BYS1 domain-containing protein (ccg-13) in Neurospora crassa

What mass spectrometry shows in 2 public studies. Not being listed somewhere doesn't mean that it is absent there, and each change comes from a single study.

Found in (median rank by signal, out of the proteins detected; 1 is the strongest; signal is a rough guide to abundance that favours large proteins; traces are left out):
conidia — #720 of 3600 (1 study)
cultured cells — #1100 of 3600 (1 study)
mycelium — #2200 of 3600 (1 study)